# Medial prefrontal cortex proteome of 15-month-old wild-type mice [1-240 of 2400]

Medial prefrontal cortex was taken from wild-type control mice in a study comparing them with APPswe/PS1dE9 mice, which carry mutant human APP and presenilin-1 and develop amyloid plaques. The controls received water by mouth daily between 5 and 15 months of age. Tissue proteins were fractionated by SDS-PAGE, digested in-gel and quantified without labels.

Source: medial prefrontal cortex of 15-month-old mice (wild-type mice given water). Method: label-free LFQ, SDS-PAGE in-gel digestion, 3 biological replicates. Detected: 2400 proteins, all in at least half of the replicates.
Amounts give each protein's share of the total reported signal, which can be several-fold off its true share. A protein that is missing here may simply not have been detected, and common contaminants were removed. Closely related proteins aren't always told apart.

gene,protein name,abundance (%),seen in
Cltc,Clathrin heavy chain 1,3.6,3/3
Atp1a3,Sodium/potassium-transporting ATPase subunit alpha-3,3.6,3/3
Tuba1a/Tuba3a,Tubulin alpha-1A chain,3,3/3
Sptan1,"Spectrin alpha chain, non-erythrocytic 1",2.8,3/3
Tubb4b,Tubulin beta-4B chain,2.4,3/3
Actb,"Actin, cytoplasmic 1",2,3/3
Dpysl2,Dihydropyrimidinase-related protein 2,1.4,3/3
Sptbn1,"Spectrin beta chain, non-erythrocytic 1",1.2,3/3
Atp5f1b,"ATP synthase F(1) complex catalytic subunit beta, mitochondrial",1.2,3/3
Ywhaz,14-3-3 protein zeta/delta,1.1,3/3
Gapdh,Glyceraldehyde-3-phosphate dehydrogenase,1.1,3/3
Pkm,Pyruvate kinase PKM,1,3/3
Slc1a2,Excitatory amino acid transporter 2,1,3/3
Atp5f1a,"ATP synthase F(1) complex subunit alpha, mitochondrial",0.99,3/3
Map2,Microtubule-associated protein 2,0.84,3/3
Slc25a4,ADP/ATP translocase 1,0.83,3/3
Stxbp1,Syntaxin-binding protein 1,0.77,3/3
Atp1a1,Sodium/potassium-transporting ATPase subunit alpha-1,0.76,3/3
Dync1h1,Cytoplasmic dynein 1 heavy chain 1,0.74,3/3
Camk2a,Calcium/calmodulin-dependent protein kinase type II subunit alpha,0.73,3/3
Ckb,Creatine kinase B-type,0.69,3/3
Atp1b1,Sodium/potassium-transporting ATPase subunit beta-1,0.68,3/3
Eef1a1,Elongation factor 1-alpha 1,0.68,3/3
Eno1,Alpha-enolase,0.67,3/3
Hspa8,Heat shock cognate 71 kDa protein,0.61,3/3
Cfl1,Cofilin-1,0.6,3/3
Ppia,Peptidyl-prolyl cis-trans isomerase A,0.6,3/3
Mdh2,"Malate dehydrogenase, mitochondrial",0.56,3/3
Gpi,Glucose-6-phosphate isomerase,0.53,3/3
Syn1,Synapsin-1,0.53,3/3
Dnm1,Dynamin-1,0.51,3/3
Aldoa,Fructose-bisphosphate aldolase A,0.5,3/3
Sptbn2,Spectrin beta chain,0.49,3/3
Ncam1,Neural cell adhesion molecule 1,0.49,3/3
Atp1a2,Sodium/potassium-transporting ATPase subunit alpha-2,0.47,3/3
Map1a,Microtubule-associated protein 1A,0.46,3/3
Vdac1,Non-selective voltage-gated ion channel VDAC1,0.46,3/3
Cntn1,Contactin-1,0.46,3/3
Tpi1,Triosephosphate isomerase,0.46,3/3
Pgam1,Phosphoglycerate mutase 1,0.43,3/3
Atp6v1a,V-type proton ATPase catalytic subunit A,0.42,3/3
Atp6v0a1,V-type proton ATPase 116 kDa subunit a 1,0.41,3/3
Gnao1,Guanine nucleotide-binding protein G(o) subunit alpha,0.4,3/3
Syn2,Synapsin-2,0.4,3/3
Tubb2a,Tubulin beta-2A chain,0.39,3/3
Ap2a1,AP-2 complex subunit alpha-1,0.38,3/3
Snap91,Clathrin coat assembly protein AP180,0.38,3/3
Ywhag,14-3-3 protein gamma,0.38,3/3
Atp2b2,Plasma membrane calcium-transporting ATPase 2,0.38,3/3
Atp6v1b2,"V-type proton ATPase subunit B, brain isoform",0.38,3/3
Aco2,"Aconitate hydratase, mitochondrial",0.36,3/3
Gpm6a,Neuronal membrane glycoprotein M6-a,0.36,3/3
Hsp90aa1,Heat shock protein HSP 90-alpha,0.36,3/3
Got2,"Aspartate aminotransferase, mitochondrial",0.36,3/3
Nsf,Vesicle-fusing ATPase,0.35,3/3
Ap2b1,AP-2 complex subunit beta,0.34,3/3
Ank2,"Ankyrin 2, brain",0.34,3/3
H2ac20/Hist2h2aa1,Histone H2A type 2-C,0.34,3/3
Tnr,Tenascin-R,0.34,3/3
Tuba1b,Tubulin alpha-1B chain,0.34,3/3
Tubb5,Tubulin beta-5 chain,0.33,3/3
Prdx5,"Peroxiredoxin-5, mitochondrial",0.33,2/3
Ldha,L-lactate dehydrogenase A chain,0.33,3/3
Plec,Plectin,0.31,3/3
Hist1h2bp/H2bc12/H2bc4/…,Histone H2B type 1-P,0.31,3/3
Gnb2,Guanine nucleotide-binding protein G(I)/G(S)/G(T) subunit beta-2,0.31,3/3
Atp2b1,Plasma membrane calcium-transporting ATPase 1,0.28,3/3
Ywhae,14-3-3 protein epsilon,0.28,3/3
Tubb3,Tubulin beta-3 chain,0.27,3/3
Synj1,Synaptojanin-1,0.27,3/3
Ldhb,L-lactate dehydrogenase B chain,0.26,3/3
Ppp3ca,Protein phosphatase 3 catalytic subunit alpha,0.26,3/3
Atp2a2,Sarcoplasmic/endoplasmic reticulum calcium ATPase 2,0.25,3/3
Hspd1,"60 kDa heat shock protein, mitochondrial",0.25,3/3
Slc25a3,Solute carrier family 25 member 3,0.25,3/3
Hk1,Hexokinase-1,0.24,3/3
Uba1,Ubiquitin-like modifier-activating enzyme 1,0.24,3/3
Glud1,"Glutamate dehydrogenase 1, mitochondrial",0.24,3/3
Tuba4a,Tubulin alpha-4A chain,0.24,3/3
Gdi1,Rab GDP dissociation inhibitor alpha,0.24,3/3
Vamp2,Vesicle-associated membrane protein 2,0.23,3/3
Slc12a5,Solute carrier family 12 member 5,0.23,3/3
Sv2a,Synaptic vesicle glycoprotein 2A,0.23,3/3
Hbbt1,Hemoglobin subunit beta-1,0.23,3/3
Map1b,Microtubule-associated protein 1B,0.23,3/3
Myh10,Myosin-10,0.23,3/3
Myo5a,Unconventional myosin-Va,0.23,3/3
Arf3/Arf1,ADP-ribosylation factor 3,0.23,3/3
Gstm1,Glutathione S-transferase Mu 1,0.22,3/3
Mdh1,"Malate dehydrogenase, cytoplasmic",0.22,3/3
Hsp90ab1,Heat shock protein HSP 90-beta,0.22,3/3
Bsn,Protein bassoon,0.22,3/3
Cand1,Cullin-associated NEDD8-dissociated protein 1,0.21,3/3
Thy1,Thy-1 membrane glycoprotein,0.21,3/3
Glul,Glutamine synthetase,0.21,3/3
Gnb1,Guanine nucleotide-binding protein G(I)/G(S)/G(T) subunit beta-1,0.21,3/3
Cadps,Calcium-dependent secretion activator 1,0.21,3/3
Nme1,Nucleoside diphosphate kinase A,0.21,3/3
Stx1b,Syntaxin-1B,0.2,3/3
Cyfip2,Cytoplasmic FMR1-interacting protein 2,0.2,3/3
Got1,"Aspartate aminotransferase, cytoplasmic",0.2,3/3
Plcb1,"1-phosphatidylinositol 4,5-bisphosphate phosphodiesterase beta-1",0.2,3/3
Pgk1,Phosphoglycerate kinase 1,0.2,3/3
Eno2,Gamma-enolase,0.2,3/3
Slc1a3,Excitatory amino acid transporter 1,0.2,3/3
Hba,Hemoglobin subunit alpha,0.2,3/3
Syp,Synaptophysin,0.2,3/3
Ppp2r1a,Serine/threonine-protein phosphatase 2A 65 kDa regulatory subunit A alpha isoform,0.2,3/3
Slc25a12,"Electrogenic aspartate/glutamate antiporter SLC25A12, mitochondrial",0.19,3/3
Rab3a,Ras-related protein Rab-3A,0.19,3/3
Cs,"Citrate synthase, mitochondrial",0.19,3/3
Plp1,Myelin proteolipid protein,0.19,3/3
Dmxl2,DmX-like protein 2,0.18,3/3
Actn1,F-actin cross-linking protein,0.18,3/3
Rtn1,Reticulon-1,0.18,3/3
Ckmt1,"Creatine kinase U-type, mitochondrial",0.18,3/3
Fasn,Fatty acid synthase,0.18,3/3
Gdi2,Rab GDP dissociation inhibitor beta,0.18,3/3
Snca,Alpha-synuclein,0.18,3/3
Alb,Albumin,0.18,3/3
Mbp,Myelin basic protein,0.18,3/3
Tppp,Tubulin polymerization-promoting protein,0.17,3/3
Pfkm,"ATP-dependent 6-phosphofructokinase, muscle type",0.17,3/3
Cox4i1,"Cytochrome c oxidase subunit 4 isoform 1, mitochondrial",0.17,3/3
Ap2a2,AP-2 complex subunit alpha-2,0.17,3/3
Atp5pb,"ATP synthase peripheral stalk subunit b, mitochondrial",0.17,3/3
Map6,Microtubule-associated protein 6,0.17,3/3
Tubb4a,Tubulin beta-4A chain,0.16,3/3
Nfasc,Neurofascin,0.16,3/3
Vcp,Transitional endoplasmic reticulum ATPase,0.16,3/3
Slc25a5,ADP/ATP translocase 2,0.16,3/3
Vdac2,Non-selective voltage-gated ion channel VDAC2,0.16,3/3
Dld,"Dihydrolipoyl dehydrogenase, mitochondrial",0.16,3/3
Prdx2,Peroxiredoxin-2,0.15,3/3
Ap2m1,AP-2 complex subunit mu,0.15,3/3
Eef1a2,Elongation factor 1-alpha 2,0.15,3/3
Pygb,"Glycogen phosphorylase, brain form",0.15,3/3
Nckap1,Nck-associated protein 1,0.15,3/3
Coro1a,Coronin-1A,0.15,3/3
Atp6v0c,V-type proton ATPase 16 kDa proteolipid subunit c,0.15,3/3
Atp6v1h,V-type proton ATPase subunit H,0.15,3/3
Epb41l3,Band 4.1-like protein 3,0.14,3/3
Nptn,Neuroplastin,0.14,3/3
Ncdn,Neurochondrin,0.14,3/3
Syt1,Synaptotagmin-1,0.14,3/3
Crmp1,Dihydropyrimidinase-related protein 1,0.14,3/3
Septin7,Septin,0.14,3/3
Rtn4,Reticulon-4,0.14,3/3
Ap1b1,AP complex subunit beta,0.13,3/3
Slc8a2,Sodium/calcium exchanger 2,0.13,3/3
Vsnl1,Visinin-like protein 1,0.13,3/3
Tkt,Transketolase,0.13,3/3
Mtco2,Cytochrome c oxidase subunit 2,0.13,3/3
Gls,"Glutaminase kidney isoform, mitochondrial",0.13,3/3
Eef2,Elongation factor 2,0.13,3/3
Cap1,Adenylyl cyclase-associated protein 1,0.13,3/3
Camk2b,Calcium/calmodulin-dependent protein kinase type II subunit beta,0.12,3/3
Atp5po,"ATP synthase peripheral stalk subunit OSCP, mitochondrial",0.12,3/3
Pebp1,Phosphatidylethanolamine-binding protein 1,0.12,2/3
Ndufs1,"NADH-ubiquinone oxidoreductase 75 kDa subunit, mitochondrial",0.12,3/3
Prdx6,Peroxiredoxin-6,0.12,3/3
Fscn1,Fascin,0.12,3/3
Ogdh,2-oxoglutarate dehydrogenase complex component E1,0.12,3/3
Rap1gds1,Rap1 GTPase-GDP dissociation stimulator 1,0.12,3/3
Aldoc,Fructose-bisphosphate aldolase C,0.12,3/3
Idh3a,"Isocitrate dehydrogenase [NAD] subunit alpha, mitochondrial",0.12,3/3
Wdr1,WD repeat-containing protein 1,0.12,3/3
Atp2b4,Plasma membrane calcium-transporting ATPase 4,0.11,3/3
Ywhab,14-3-3 protein beta/alpha,0.11,3/3
Uqcrc2,"Cytochrome b-c1 complex subunit 2, mitochondrial",0.11,3/3
Slc17a7,Vesicular glutamate transporter 1,0.11,3/3
Pclo,Protein piccolo,0.11,3/3
Septin5,Septin-5,0.11,3/3
Syngap1,Ras/Rap GTPase-activating protein SynGAP,0.11,3/3
Gnai1,Guanine nucleotide-binding protein G(i) subunit alpha-1,0.11,3/3
Pc,"Pyruvate carboxylase, mitochondrial",0.11,3/3
Matr3,Matrin-3,0.11,3/3
Ncan,Neurocan core protein,0.11,3/3
Atp5f1c,"ATP synthase F(1) complex subunit gamma, mitochondrial",0.1,3/3
Cnp,"2',3'-cyclic-nucleotide 3'-phosphodiesterase",0.1,3/3
Sh3gl2,Endophilin-A1,0.1,3/3
Pacsin1,Protein kinase C and casein kinase substrate in neurons protein 1,0.1,3/3
Mapt,Microtubule-associated protein,0.1,3/3
Cyc1,"Cytochrome c1, heme protein, mitochondrial",0.1,3/3
Atp6v1e1,V-type proton ATPase subunit E 1,0.1,3/3
Napb,Beta-soluble NSF attachment protein,0.1,3/3
Dlat,"Dihydrolipoyllysine-residue acetyltransferase component of pyruvate dehydrogenase complex, mitochondrial",0.099,3/3
Stx1a,Syntaxin-1A,0.099,3/3
Wdr7,WD repeat-containing protein 7,0.099,3/3
Uqcrc1,"Cytochrome b-c1 complex subunit 1, mitochondrial",0.099,3/3
Abat,"4-aminobutyrate aminotransferase, mitochondrial",0.099,3/3
H4c1,Histone H4,0.099,3/3
Nrcam,Neuronal cell adhesion molecule,0.097,3/3
Actg1,Gamma actin-like protein,0.097,3/3
Snap25,Synaptosomal-associated protein 25,0.097,3/3
Uchl1,Ubiquitin carboxyl-terminal hydrolase isozyme L1,0.097,3/3
H3-3a/H3-5/H3c1,Histone H3.3,0.096,3/3
Pdhb,"Pyruvate dehydrogenase E1 component subunit beta, mitochondrial",0.095,3/3
Gria2,Glutamate receptor,0.095,3/3
Pfkp,"ATP-dependent 6-phosphofructokinase, platelet type",0.092,3/3
Slc4a10,Sodium-driven chloride bicarbonate exchanger,0.092,3/3
Add1,Alpha-adducin,0.091,3/3
Oxct1,"Succinyl-CoA:3-ketoacid coenzyme A transferase 1, mitochondrial",0.089,3/3
Gda,Guanine deaminase,0.088,3/3
Basp1,Brain acid soluble protein 1,0.087,3/3
Sfxn3,Sideroflexin-3,0.087,3/3
Septin6,Septin-6,0.086,3/3
Ywhaq,14-3-3 protein theta,0.086,3/3
Pdha1,"Pyruvate dehydrogenase E1 component subunit alpha, somatic form, mitochondrial",0.085,3/3
Acly,ATP-citrate synthase,0.085,3/3
Arpc2,Actin-related protein 2/3 complex subunit 2,0.085,3/3
Ndufa8,NADH dehydrogenase [ubiquinone] 1 alpha subcomplex subunit 8,0.084,2/3
Hspa4,Heat shock 70 kDa protein 4,0.084,3/3
Rtn3,Reticulon-3,0.082,3/3
Ywhah,14-3-3 protein eta,0.082,3/3
Pdia3,Protein disulfide-isomerase A3,0.081,3/3
Arhgdia,Rho GDP-dissociation inhibitor 1,0.081,3/3
Immt,MICOS complex subunit Mic60,0.081,3/3
Prdx1,Peroxiredoxin-1,0.081,3/3
Igsf8,Immunoglobulin superfamily member 8,0.08,3/3
Slc25a22,Mitochondrial glutamate carrier 1,0.08,3/3
Dnajc6,Auxilin,0.079,3/3
Phb1,Prohibitin 1,0.078,3/3
Tln2,Talin 2,0.078,3/3
Oxr1,Oxidation resistance protein 1,0.077,3/3
Sod2,"Superoxide dismutase [Mn], mitochondrial",0.077,3/3
Idh3b,Isocitrate dehydrogenase,0.077,3/3
L1cam,Neural cell adhesion molecule L1,0.077,3/3
Usp5,Ubiquitin carboxyl-terminal hydrolase 5,0.076,3/3
Amph,Amphiphysin,0.075,3/3
Sv2b,Synaptic vesicle glycoprotein 2B,0.075,3/3
Dctn1,Dynactin subunit 1,0.075,3/3
Rps27a,Ubiquitin-ribosomal protein eS31 fusion protein,0.075,3/3
Dnm1l,Dynamin-1-like protein,0.075,3/3
Hnrnpk,Heterogeneous nuclear ribonucleoprotein K,0.075,3/3
Camkv,CaM kinase-like vesicle-associated protein,0.074,3/3
Gstp1/Gstp2,Glutathione S-transferase P 1,0.073,3/3
Sdha,"Succinate dehydrogenase [ubiquinone] flavoprotein subunit, mitochondrial",0.073,3/3
Pfkl,"ATP-dependent 6-phosphofructokinase, liver type",0.073,3/3
Arpc4,Actin-related protein 2/3 complex subunit 4,0.072,3/3

Clathrin heavy chain, the neuronal Na+/K+-ATPase alpha-3 subunit, spectrins and tubulins lead the list. Synaptic vesicle and endocytosis proteins, including synapsins, dynamin-1, AP180 and syntaxin-binding protein 1, rank prominently. The astrocytic glutamate transporter EAAT2 is also among the more abundant proteins.